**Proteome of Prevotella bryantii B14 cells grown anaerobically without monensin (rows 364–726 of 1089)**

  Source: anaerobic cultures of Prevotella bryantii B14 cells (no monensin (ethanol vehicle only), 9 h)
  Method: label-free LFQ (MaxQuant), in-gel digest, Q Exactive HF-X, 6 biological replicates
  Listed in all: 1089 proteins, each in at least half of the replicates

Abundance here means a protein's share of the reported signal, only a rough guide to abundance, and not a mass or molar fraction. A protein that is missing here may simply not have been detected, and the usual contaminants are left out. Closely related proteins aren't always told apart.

  PBR_0328 (Alpha amylase, catalytic domain protein) — 350 ppm
  PBR_0698 (Saccharopine dehydrogenase) — 350 ppm
  tyrS (Tyrosine--tRNA ligase) — 350 ppm
  PBR_0805 (TonB-dependent receptor domain protein) — 350 ppm
  PBR_2556 (Aldose 1-epimerase) — 340 ppm
  PBR_1274 (Putative histidinol-phosphate aminotransferase) — 340 ppm
  PBR_1896 (DKNYY family protein) — 340 ppm
  asnS (Asparagine--tRNA ligase) — 330 ppm
  fumB (Fumarate hydratase class I) — 330 ppm
  hppA (K(+)-insensitive pyrophosphate-energized proton pump) — 330 ppm
  PBR_0411 (Outer membrane protein beta-barrel domain-containing protein) — 320 ppm
  PBR_1984 (Phosphoglucomutase/phosphomannomutase family protein) — 320 ppm
  PBR_0689 (Uncharacterized protein) — 320 ppm
  rpsL (Small ribosomal subunit protein uS12) — 320 ppm
  PBR_1422 (Putative lipoprotein) — 310 ppm
  PBR_0732 (Outer membrane protein) — 310 ppm
  PBR_2004 (Uncharacterized protein) — 310 ppm
  PBR_1450 (TIGR00255 family protein) — 310 ppm
  PBR_0087 (Putative lipoprotein) — 310 ppm
  pyrG (CTP synthase) — 310 ppm
  cls (Cardiolipin synthase) — 310 ppm
  PBR_1298 (Transcriptional regulator, GntR family) — 310 ppm
  PBR_0468 (Putative Myo-inositol-1-phosphate synthase) — 310 ppm
  PBR_1729 (Uncharacterized protein) — 310 ppm
  ilvC (Ketol-acid reductoisomerase) — 310 ppm
  fprA (Flavodoxin) — 300 ppm
  hisA (1-(5-phosphoribosyl)-5-[(5-phosphoribosylamino)methylideneamino] imidazole-4-carboxamide isomerase) — 300 ppm
  pheT_2 (Phenylalanine--tRNA ligase beta subunit) — 300 ppm
  PBR_0861 (Putative lipoprotein) — 300 ppm
  PBR_1111 (Putative 5-nucleotidase family protein) — 300 ppm
  PBR_2062 (Uncharacterized protein) — 300 ppm
  valS (Valine--tRNA ligase) — 300 ppm
  rplP (Large ribosomal subunit protein uL16) — 290 ppm
  PBR_1728 (Uncharacterized protein) — 290 ppm
  PBR_1293 (Putative lipoprotein) — 290 ppm
  PBR_1205 (Putative lipoprotein) — 290 ppm
  gldN (GldN family protein) — 290 ppm
  PBR_2326 (Acetyl-coenzyme A ligase) — 290 ppm
  maeB (NADP-dependent malic enzyme) — 280 ppm
  A0A1H9KL67 — 280 ppm
  acpP (Acyl carrier protein) — 280 ppm
  rpsR (Small ribosomal subunit protein bS18) — 280 ppm
  PBR_1091 (Uncharacterized protein) — 280 ppm
  PBR_1811 (Uncharacterized protein) — 280 ppm
  PBR_1988 (Tetratricopeptide repeat domain protein) — 280 ppm
  PBR_0808 (Uncharacterized protein) — 280 ppm
  PBR_0034 (Polysaccharide biosynthesis-related protein) — 280 ppm
  A0A1H9IU67 — 280 ppm
  PBR_1472 (3-oxoacyl-[acyl-carrier-protein] reductase) — 270 ppm
  PBR_2875 (Uncharacterized protein) — 270 ppm
  pyrC (Dihydroorotase) — 270 ppm
  rpsF (Small ribosomal subunit protein bS6) — 270 ppm
  PBR_1252 (Uncharacterized protein) — 270 ppm
  A0A1H9HAV5 — 270 ppm
  PBR_1907 (Tetratricopeptide repeat domain protein) — 270 ppm
  PBR_2886 (Uncharacterized protein) — 270 ppm
  PBR_2814 (Organic solvent tolerance-like N-terminal domain-containing protein) — 260 ppm
  PBR_1968 (Uncharacterized protein) — 260 ppm
  PBR_2843 (Putative membrane protein) — 260 ppm
  trxA (Thioredoxin) — 260 ppm
  PBR_0731 (RagB/SusD domain protein) — 260 ppm
  map (Methionine aminopeptidase) — 260 ppm
  nadA (Quinolinate synthase) — 260 ppm
  rplN (Large ribosomal subunit protein uL14) — 260 ppm
  atpF (ATP synthase subunit b) — 250 ppm
  PBR_2892 (Gluconate 5-dehydrogenase (5-keto-D-gluconate 5-reductase)) — 250 ppm
  rluB (Pseudouridine synthase B, ribosomal large subunit) — 250 ppm
  PBR_1569 (Putative lipoprotein) — 250 ppm
  A0A1H9GE28 — 250 ppm
  PBR_0211 (Glutaredoxin-related protein) — 250 ppm
  purB (Adenylosuccinate lyase) — 250 ppm
  PBR_1104 (Uncharacterized protein) — 250 ppm
  PBR_2279 (Uncharacterized protein) — 250 ppm
  PBR_1225 (alpha-L-rhamnosidase) — 240 ppm
  glyA (Serine hydroxymethyltransferase) — 240 ppm
  atpG (ATP synthase gamma chain) — 240 ppm
  PBR_1565 (TonB-dependent receptor) — 240 ppm
  PBR_0747 (Uncharacterized protein) — 240 ppm
  PBR_1982 (Uncharacterized protein) — 240 ppm
  PBR_1931 (TonB-dependent receptor domain protein) — 240 ppm
  guaA (GMP synthase [glutamine-hydrolyzing]) — 240 ppm
  PBR_2010 (Putative amidophosphoribosyltransferase) — 240 ppm
  argS (Arginine--tRNA ligase) — 240 ppm
  rplW (Large ribosomal subunit protein uL23) — 240 ppm
  rpsS (Small ribosomal subunit protein uS19) — 240 ppm
  PBR_0128 (Glycoside hydrolase, family 28) — 240 ppm
  rplT (Large ribosomal subunit protein bL20) — 230 ppm
  PBR_0373 (Uncharacterized protein) — 230 ppm
  typA_1 (50S ribosomal subunit assembly factor BipA) — 230 ppm
  pyrH (UMP kinase) — 230 ppm
  PBR_2623 (Phosphatidylinositol-4-phosphate 5-kinase) — 230 ppm
  cinA (Competence/damage-inducible protein CinA domain protein) — 230 ppm
  PBR_1899 (Uncharacterized protein) — 230 ppm
  PBR_0862 (Outer membrane protein beta-barrel domain-containing protein) — 230 ppm
  rplS (Large ribosomal subunit protein bL19) — 230 ppm
  PBR_1057 (Mannonate dehydratase) — 230 ppm
  PBR_0387 (Putative lipoprotein) — 230 ppm
  PBR_2548 (Xylulokinase) — 230 ppm
  PBR_0655 (Putative perosamine synthetase) — 230 ppm
  rpmB (Large ribosomal subunit protein bL28) — 220 ppm
  PBR_2012 (Polysaccharide export protein, BexD/CtrA/VexA family) — 220 ppm
  rpsK (Small ribosomal subunit protein uS11) — 220 ppm
  purE (N5-carboxyaminoimidazole ribonucleotide mutase) — 220 ppm
  mtnN (adenosylhomocysteine nucleosidase) — 220 ppm
  gmd (GDP-mannose 4,6-dehydratase) — 220 ppm
  PBR_2587 (Uncharacterized protein) — 220 ppm
  A0A1H9CU96 — 220 ppm
  lpxA (Acyl-(Acyl-carrier-protein)-UDP-N-acetylglucosamine O-acyltransferase) — 220 ppm
  ffh (Signal recognition particle protein) — 220 ppm
  PBR_2885 (DUF6850 domain-containing protein) — 210 ppm
  PBR_0153 (Uncharacterized protein) — 210 ppm
  mreB (Cell shape-determining protein MreB) — 210 ppm
  uppS (Isoprenyl transferase) — 210 ppm
  PBR_1954 (UPF0237 protein PBR_1954) — 210 ppm
  PBR_2572 (Probable transcriptional regulatory protein PBR_2572) — 210 ppm
  gyrA (DNA gyrase subunit A) — 210 ppm
  PBR_1843 (Putative lipoprotein) — 210 ppm
  PBR_0962 (Cytidine/deoxycytidylate deaminase family protein) — 210 ppm
  PBR_1641 (Putative TonB dependent receptor) — 210 ppm
  PBR_2402 (DUF4960 domain-containing protein) — 210 ppm
  PBR_2403 (beta-fructofuranosidase) — 200 ppm
  dapB (4-hydroxy-tetrahydrodipicolinate reductase) — 200 ppm
  PBR_2226 (LysM domain protein) — 200 ppm
  panC (Pantothenate synthetase) — 200 ppm
  PBR_1110 (Putative 5-nucleotidase) — 200 ppm
  PBR_1196 (Rubrerythrin) — 200 ppm
  PBR_0879 (LemA protein) — 200 ppm
  sigA (RNA polymerase sigma-43 factor) — 200 ppm
  PBR_1067 (Thioredoxin family protein) — 200 ppm
  PBR_2189 (Uncharacterized protein) — 200 ppm
  PBR_2479 (Peptidase, M48 family) — 200 ppm
  PBR_1322 (Zinc-ribbon domain-containing protein) — 190 ppm
  gyrB (DNA gyrase subunit B) — 190 ppm
  PBR_0355 (Cephalosporin-C deacetylase) — 190 ppm
  PBR_0433 (DUF6850 domain-containing protein) — 190 ppm
  lepB (Signal peptidase I) — 190 ppm
  PBR_1061 (YhcH/YjgK/YiaL family protein) — 190 ppm
  PBR_1094 (Lipocalin-like domain-containing protein) — 190 ppm
  PBR_2298 (6,7-dihydropteridine reductase) — 190 ppm
  PBR_2225 (Outer membrane protein beta-barrel domain-containing protein) — 190 ppm
  PBR_1066 (Tetratricopeptide repeat domain protein) — 190 ppm
  clpP (ATP-dependent Clp protease proteolytic subunit) — 190 ppm
  PBR_0794 (non-reducing end alpha-L-arabinofuranosidase) — 190 ppm
  PBR_2359 (Putative lipoprotein) — 190 ppm
  PBR_2493 (Uncharacterized protein) — 180 ppm
  kdsA (3-deoxy-8-phosphooctulonate synthase) — 180 ppm
  bioF (8-amino-7-oxononanoate synthase) — 180 ppm
  nadC (Probable nicotinate-nucleotide pyrophosphorylase [carboxylating]) — 180 ppm
  leuS (Leucine--tRNA ligase) — 180 ppm
  PBR_0368 (B-1,4-endoglucanase) — 180 ppm
  rpsT (Small ribosomal subunit protein bS20) — 180 ppm
  PBR_0282 (Uncharacterized protein) — 180 ppm
  PBR_2280 (Putative nuclease) — 180 ppm
  PBR_2547 (non-reducing end alpha-L-arabinofuranosidase) — 180 ppm
  pyk (Pyruvate kinase) — 180 ppm
  greA (Transcription elongation factor GreA) — 170 ppm
  nspC (Carboxynorspermidine/carboxyspermidine decarboxylase) — 170 ppm
  PBR_1894 (Hydrolase, carbon-nitrogen family) — 170 ppm
  apt (Adenine phosphoribosyltransferase) — 170 ppm
  PBR_2850 (Putative RNA methylase) — 170 ppm
  infC (Translation initiation factor IF-3) — 170 ppm
  ychF (Ribosome-binding ATPase YchF) — 160 ppm
  A0A1H9GZI8 — 160 ppm
  PBR_0733 (Pectinesterase) — 160 ppm
  hisG (ATP phosphoribosyltransferase) — 160 ppm
  PBR_0431 (Glutathione peroxidase) — 160 ppm
  lpxC (Multifunctional fusion protein) — 160 ppm
  infB (Translation initiation factor IF-2) — 160 ppm
  PBR_2560 (Probable ATP-binding protein YbiT) — 160 ppm
  PBR_1551 (DNA-binding protein HU) — 160 ppm
  PBR_2663 (Uncharacterized protein) — 160 ppm
  nqrC (Na(+)-translocating NADH-quinone reductase subunit C) — 160 ppm
  coaD (Phosphopantetheine adenylyltransferase) — 160 ppm
  asd (Aspartate-semialdehyde dehydrogenase) — 160 ppm
  PBR_1381 (Putative lipoprotein) — 160 ppm
  PBR_1842 (Glutathione peroxidase) — 160 ppm
  PBR_0049 (DUF4252 domain-containing protein) — 160 ppm
  yidC (Membrane protein insertase YidC) — 160 ppm
  pyrB (Aspartate carbamoyltransferase) — 160 ppm
  PBR_1636 (Alpha-glucosidase) — 150 ppm
  glf (UDP-galactopyranose mutase) — 150 ppm
  PBR_2585 (Glycosyl hydrolase, family 88) — 150 ppm
  purT (Formate-dependent phosphoribosylglycinamide formyltransferase) — 150 ppm
  PBR_1717 (Putative beta-hydroxyacyl-(Acyl-carrier-protein) dehydratase) — 150 ppm
  rpsQ (Small ribosomal subunit protein uS17) — 150 ppm
  PBR_1604 (Gylcosyl hydrolase 115 C-terminal domain-containing protein) — 150 ppm
  PBR_0082 (DUF4254 domain-containing protein) — 150 ppm
  PBR_1007 (Uncharacterized protein) — 150 ppm
  hemD (Uroporphyrinogen-III synthase) — 150 ppm
  PBR_2767 (TonB-dependent receptor domain protein) — 150 ppm
  rpsN (Small ribosomal subunit protein uS14) — 150 ppm
  rpsO (Small ribosomal subunit protein uS15) — 150 ppm
  PBR_2575 (Putative lipoprotein) — 150 ppm
  pyrI (Aspartate carbamoyltransferase regulatory chain) — 150 ppm
  A0A1H9JYW9 — 150 ppm
  PBR_1685 (Uncharacterized protein) — 150 ppm
  PBR_1591 (Uncharacterized protein) — 140 ppm
  PBR_1663 (Alanine racemase) — 140 ppm
  leuB (3-isopropylmalate dehydrogenase) — 140 ppm
  nuoB (NADH-quinone oxidoreductase subunit B) — 140 ppm
  PBR_0005 (Cysteine desulfurase) — 140 ppm
  upp (Uracil phosphoribosyltransferase) — 140 ppm
  kdsB (3-deoxy-manno-octulosonate cytidylyltransferase) — 140 ppm
  PBR_2323 (Acetylornithine transaminase) — 140 ppm
  PBR_2140 (Putative outer membrane protein, OMP85 family) — 140 ppm
  PBR_2074 (Glycosyl hydrolase, family 2) — 140 ppm
  PBR_1374 (Putative endo-1,4-beta-xylanase XynD) — 140 ppm
  PBR_2050 (Putative BatD protein) — 140 ppm
  folE (GTP cyclohydrolase 1) — 140 ppm
  malQ (4-alpha-glucanotransferase) — 140 ppm
  PBR_0118 (Putative response regulator) — 130 ppm
  PBR_0965 (HIT family protein) — 130 ppm
  PBR_1835 (Putative lipoprotein) — 130 ppm
  PBR_2835 (Outer membrane protein, OMP85 family) — 130 ppm
  PBR_0356 (Mannan endo-1,4-beta-mannosidase) — 130 ppm
  PBR_2401 (SusD/RagB family protein) — 130 ppm
  ftsZ (Cell division protein FtsZ) — 130 ppm
  PBR_0464 (Uncharacterized protein) — 130 ppm
  asnC (Transcriptional regulator, AsnC Family) — 130 ppm
  PBR_1271 (Nucleoside diphosphate kinase) — 130 ppm
  A0A1H9EGW1 — 130 ppm
  PBR_1275 (Glucose-1-phosphate cytidylyltransferase) — 130 ppm
  metG (Methionine--tRNA ligase) — 130 ppm
  queA (S-adenosylmethionine:tRNA ribosyltransferase-isomerase) — 120 ppm
  PBR_1688 (Uncharacterized protein) — 120 ppm
  PBR_2193 (Uncharacterized protein) — 120 ppm
  PBR_0906 (Xyl3B) — 120 ppm
  PBR_0392 (CHU large protein candidate polyfunctional acetylxylan esterase/B-xylosidase/a-L-arabinofuranosidase, CBM9 module, Glycoside Hydrolase Family 43 protein and Carbohydrate Esterase Family 6 protein) — 120 ppm
  dnaQ (Exonuclease) — 120 ppm
  PBR_0099 (Redoxin family) — 120 ppm
  PBR_0162 (Uncharacterized protein) — 120 ppm
  A0A1H9DCY2 — 120 ppm
  panD (Aspartate 1-decarboxylase) — 120 ppm
  PBR_0372 (2-deoxy-D-gluconate 3-dehydrogenase (2-keto-3-deoxygluconate oxidoreductase)) — 120 ppm
  PBR_2530 (Arylsulfatase A (ASA) (Cerebroside-sulfatase)) — 120 ppm
  cysS (Cysteine--tRNA ligase) — 120 ppm
  rfbB_1 (dTDP-glucose 4,6-dehydratase) — 120 ppm
  mexF (Multidrug resistance protein, AcrB/AcrD family) — 120 ppm
  PBR_0541 (Phosphoribulokinase family protein) — 120 ppm
  PBR_1041 (Beta-galactosidase) — 110 ppm
  PBR_0911 (TonB-dependent receptor, plug) — 110 ppm
  PBR_1649 (Vitamin B12-dependent ribonucleotide reductase) — 110 ppm
  PBR_0834 (Multimeric flavodoxin WrbA family protein) — 110 ppm
  PBR_1732 (Uncharacterized protein) — 110 ppm
  trxB (Thioredoxin reductase) — 110 ppm
  PBR_0978 (pyridoxal kinase) — 110 ppm
  PBR_1647 (N-acetylmuramoyl-L-alanine amidase) — 110 ppm
  PBR_2567 (FAD-dependent protein C-terminal domain-containing protein) — 110 ppm
  secY (Protein translocase subunit SecY) — 110 ppm
  PBR_1766 (Phosphohexomutase) — 110 ppm
  PBR_2580 (Pyridoxal phosphate homeostasis protein) — 110 ppm
  PBR_2082 (Putative lipoprotein) — 110 ppm
  nqrF (Na(+)-translocating NADH-quinone reductase subunit F) — 110 ppm
  PBR_0122 (Uncharacterized protein) — 110 ppm
  PBR_1722 (non-reducing end alpha-L-arabinofuranosidase) — 110 ppm
  PBR_2388 (Lipolytic enzyme, G-D-S-L family) — 110 ppm
  hisH (Imidazole glycerol phosphate synthase subunit HisH) — 110 ppm
  aroE (Shikimate dehydrogenase) — 110 ppm
  fhs (Formate--tetrahydrofolate ligase) — 110 ppm
  PBR_0327 (Arabinogalactan endo-beta-1,4-galactanase) — 110 ppm
  PBR_2042 (Putative lipoprotein) — 110 ppm
  rny (Ribonuclease Y) — 100 ppm
  cpdB (5-nucleotidase family protein) — 100 ppm
  sufC (FeS assembly ATPase SufC) — 100 ppm
  PBR_1676 (SAM family protein) — 100 ppm
  PBR_0923 (Uncharacterized protein) — 100 ppm
  PBR_1276 (Xylan 1,4-beta-xylosidase) — 100 ppm
  PBR_1230 (Six-hairpin glycosidase) — 100 ppm
  PBR_2417 (Oxidoreductase, short chain dehydrogenase/reductase family) — 100 ppm
  PBR_1646 (Mce family protein) — 100 ppm
  PBR_1689 (Uncharacterized protein) — 100 ppm
  PBR_1366 (Conserved domain protein) — 99 ppm
  PBR_1423 (Uncharacterized protein) — 98 ppm
  PBR_0101 (Uncharacterized protein) — 98 ppm
  thrC (Threonine synthase) — 98 ppm
  PBR_1762 (FMN-binding domain protein) — 97 ppm
  queF (NADPH-dependent 7-cyano-7-deazaguanine reductase) — 97 ppm
  PBR_0144 (Uncharacterized protein) — 97 ppm
  PBR_0017 (Putative lipoprotein) — 96 ppm
  atpE (ATP synthase subunit c) — 96 ppm
  PBR_2491 (chorismate mutase) — 96 ppm
  PBR_0353 (Alpha-galactosidase) — 95 ppm
  PBR_1224 (Beta-hexosaminidase bacterial type N-terminal domain-containing protein) — 94 ppm
  murE (UDP-N-acetylmuramoyl-L-alanyl-D-glutamate--2,6-diaminopimelate ligase) — 93 ppm
  murD (UDP-N-acetylmuramoylalanine--D-glutamate ligase) — 91 ppm
  dnaJ (Chaperone protein DnaJ) — 91 ppm
  PBR_0764 (Beta-galactosidase) — 91 ppm
  PBR_0198 (2-oxoglutarate oxidoreductase, beta subunit) — 90 ppm
  topA (DNA topoisomerase 1) — 90 ppm
  PBR_2395 (Dinitrogenase iron-molybdenum cofactor biosynthesis) — 90 ppm
  PBR_0306 (Thymidylate synthase complementing protein ThyX) — 88 ppm
  PBR_2550 (L-ribulose-5-phosphate 4-epimerase) — 88 ppm
  PBR_0972 (Beta-xylosidase B) — 86 ppm
  PBR_1106 (Putative phosphate-binding protein) — 86 ppm
  murF (UDP-N-acetylmuramoyl-tripeptide--D-alanyl-D-alanine ligase) — 86 ppm
  PBR_1856 (Putative lipoprotein) — 85 ppm
  PBR_1496 (Putative lipoprotein) — 85 ppm
  prfA (Peptide chain release factor 1) — 85 ppm
  ilvA (Threonine ammonia-lyase) — 85 ppm
  maa (Acetyltransferase) — 85 ppm
  PBR_2078 (Peptidoglycan hydrolase) — 84 ppm
  PBR_2358 (Putative peptidase, M23/M37 family) — 84 ppm
  PBR_1580 (Putative lipoprotein) — 83 ppm
  PBR_0125 (Outer membrane protein beta-barrel domain-containing protein) — 83 ppm
  PBR_1887 (Lipopolysaccharide-assembly) — 82 ppm
  ispB (Polyprenyl synthetase) — 82 ppm
  PBR_1318 (Altronate hydrolase (Altronic acid hydratase)) — 82 ppm
  PBR_1223 (Beta-galactosidase) — 82 ppm
  PBR_2857 (CarboxypepD_reg-like domain-containing protein) — 81 ppm
  sufD (FeS assembly protein SufD) — 81 ppm
  fus (Elongation factor G) — 81 ppm
  PBR_0445 (Glyoxalase family protein) — 80 ppm
  PBR_1222 (beta-galactosidase) — 80 ppm
  ispE (4-diphosphocytidyl-2-C-methyl-D-erythritol kinase) — 79 ppm
  lpxD (UDP-3-O-acylglucosamine N-acyltransferase) — 79 ppm
  PBR_1970 (Peptidase M15C domain-containing protein) — 78 ppm
  PBR_2245 (Protein SamA) — 78 ppm
  PBR_1456 (Zinc metalloprotease) — 77 ppm
  nadE (Glutamine-dependent NAD(+) synthetase) — 77 ppm
  PBR_1495 (Putative lipoprotein) — 77 ppm
  PBR_1693 (Putative tetratricopeptide repeat domain protein) — 77 ppm
  spo0J (SpoOJ protein) — 77 ppm
  PBR_2419 (Chain length determinant protein family) — 77 ppm
  trmU (tRNA-uridine 2-sulfurtransferase) — 77 ppm
  rpsU (Small ribosomal subunit protein bS21) — 76 ppm
  PBR_1817 (Uncharacterized protein) — 76 ppm
  PBR_0903 (Outer membrane protein beta-barrel domain-containing protein) — 75 ppm
  PBR_2104 (Pectate lyase/Amb allergen) — 75 ppm
  nadB (L-aspartate oxidase) — 75 ppm
  PBR_1871 (Uncharacterized protein) — 74 ppm
  PBR_1807 (NusB family protein) — 74 ppm
  fabHA (Beta-ketoacyl-[acyl-carrier-protein] synthase III) — 74 ppm
  mltG (Endolytic murein transglycosylase) — 74 ppm
  PBR_2047 (Uncharacterized protein) — 73 ppm
  PBR_2741 (Spy-like protein) — 72 ppm
  nuoI (NADH-ubiquinone oxidoreductase, Nqo9 subunit (Nqo9)) — 71 ppm
  PBR_0500 (D-lactate dehydrogenase) — 71 ppm
  PBR_1898 (GTP cyclohydrolase 1 type 2 homolog) — 71 ppm
  PBR_0701 (Rhamnulose-1-phosphate aldolase) — 71 ppm
  PBR_0213 (Acetyl-CoA carboxylase, biotin carboxylase subunit) — 70 ppm
  rpmA (Large ribosomal subunit protein bL27) — 70 ppm
  PBR_0132 (Cation efflux system protein CzcB) — 69 ppm
  hisF (Imidazole glycerol phosphate synthase subunit HisF) — 69 ppm
  ribBA (Riboflavin biosynthesis protein RibBA) — 69 ppm
  lon (Lon protease) — 69 ppm
  hisC (Histidinol-phosphate aminotransferase) — 69 ppm
  PBR_0699 (Uncharacterized protein) — 69 ppm
  PBR_1059 (Fructuronate reductase) — 67 ppm
  PBR_0711 (ATP synthase, Delta/Epsilon chain, beta-sandwich domain protein) — 66 ppm
  PBR_0027 (Uncharacterized protein) — 66 ppm
  argF' (N-succinylornithine carbamoyltransferase) — 66 ppm
  aspA (Aspartate ammonia-lyase) — 65 ppm
  mrp (Iron-sulfur cluster carrier protein) — 64 ppm
  PBR_1412 (Putative cytidylate kinase) — 64 ppm
  PBR_0463 (Putative conjugative transposon protein TraA) — 64 ppm
  PBR_1452 (Uncharacterized protein) — 63 ppm
  PBR_2584 (Lipoprotein) — 63 ppm
  PBR_0370 (Isocitrate dehydrogenase [NADP]) — 63 ppm
  prfC (Peptide chain release factor 3) — 63 ppm
  lolD (ABC transporter, ATP-binding protein) — 62 ppm
  A0A1H9D2A4 — 62 ppm
  PBR_1716 (Putative beta-hydroxyacyl-(Acyl-carrier-protein) dehydratase) — 62 ppm
  gmk (Guanylate kinase) — 62 ppm